Title: Bacillus subtilis pgi (Glucose-6-phosphate isomerase)

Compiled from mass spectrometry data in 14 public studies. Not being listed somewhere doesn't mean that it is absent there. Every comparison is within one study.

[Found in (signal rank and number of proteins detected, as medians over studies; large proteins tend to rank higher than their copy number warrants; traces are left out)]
pellicle biofilm: no. 64 of 2500 (1 study)
spores: no. 56 of 1500 (2 studies, 34 to 79)
spores and germinating cells: no. 62 of 1500 (1 study)
cultured cells: no. 120 of 1700 (8 studies, middle half 86 to 130)

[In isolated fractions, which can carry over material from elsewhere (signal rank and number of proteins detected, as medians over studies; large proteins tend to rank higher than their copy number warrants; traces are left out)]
cultured cells, soluble fraction: no. 85 of 1700 (1 study)
cultured cells, cytosol: no. 110 of 930 (2 studies, 68 to 160)

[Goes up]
3% ethanol (60 min) vs untreated [Bacillus subtilis PY79 wild-type cells]: 3.2-fold (n=3)
3% ethanol (60 min) vs untreated, in stressosome deletion strain [Bacillus subtilis PY79 cells with clean deletion of rsbRA-rsbS and all other stressosome components]: 2.8-fold (n=3)
3% ethanol (60 min) vs untreated, in rsbRA/rsbS stop-codon strain [Bacillus subtilis PY79 cells with stop codons in rsbRA and rsbS and deletion of other stressosome components]: 2.2-fold (n=3)
30 min at 54 °C vs before heat shock, wild type [Bacillus subtilis cultures grown in LB medium at 37 °C]: 1.9-fold (n=3)
60 min at 54 °C vs before heat shock, wild type [Bacillus subtilis cultures grown in LB medium at 37 °C]: 2-fold (n=3)
30 min at 54 °C vs before heat shock, ymcA deletion [Bacillus subtilis cultures grown in LB medium at 37 °C]: 2.4-fold (n=3)
60 min at 54 °C vs before heat shock, ymcA deletion [Bacillus subtilis cultures grown in LB medium at 37 °C]: 2.6-fold (n=3)
20 h vs 8 h of biofilm growth [pellicle biofilm of Bacillus subtilis NCIB 3610]: 1.5-fold (n=3)